== Glutamate--cysteine ligase (Gclc), Drosophila melanogaster ==

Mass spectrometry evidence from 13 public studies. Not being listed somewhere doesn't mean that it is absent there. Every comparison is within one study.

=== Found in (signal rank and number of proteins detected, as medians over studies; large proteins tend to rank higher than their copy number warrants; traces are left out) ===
* preblastoderm embryo extract	no. 680 of 2500 (1 study)
* S2R+ cells	no. 1000 of 4200 (1 study)
* whole body	no. 1700 of 4900 (2 studies)
* larva	no. 1800 of 5100 (2 studies, 1600 to 2000)
* head	no. 1900 of 5300 (3 studies, 1900 to 2500)
* testis	no. 2200 of 5700 (1 study)
* prepupa	no. 3500 of 6900 (1 study)

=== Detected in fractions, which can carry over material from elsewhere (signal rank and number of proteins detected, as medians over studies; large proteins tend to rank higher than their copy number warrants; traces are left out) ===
* L2-4 cells, cytoplasm	no. 760 of 3300 (1 study)

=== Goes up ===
* POLγ exonuclease-deficient mtDNA mutator vs tamas wild-type control, in fat body of third instar Drosophila melanogaster larvae: 1.9x (n=4)
* P. entomophila infection (6 h) vs uninfected, in dissected guts of adult male Drosophila melanogaster: 1.7x (n=5)
* P. entomophila infection (16 h) vs uninfected, in dissected guts of adult male Drosophila melanogaster: 1.6x (n=5)
* P. entomophila infection (16 h) vs uninfected, in dissected guts of adult female Drosophila melanogaster: 1.8x (n=5)
* heterozygous dilp1 mutation vs mtDNA mutator alone, in whole third instar Drosophila melanogaster larvae: 1.6x (n=4)
* heterozygous tim14 mutation vs mtDNA mutator alone, in whole third instar Drosophila melanogaster larvae: 1.7x (n=4)
* Virilizer knockdown vs lacZ control knockdown, in Drosophila S2R+ cells: 1.5x (n=4)
* RpS3 heterozygous mutant vs wild type, in wing imaginal discs of third-instar larvae of Drosophila melanogaster: 2x (n=3)

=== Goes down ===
* salm knockdown vs wild type, in indirect flight muscles of adult Drosophila melanogaster: 1.6x (n=2)
* additional heterozygous Xrp1 M2-73 mutation vs RpS3 heterozygous mutant alone, in wing imaginal discs of third-instar larvae of Drosophila melanogaster: 1.6x (n=3)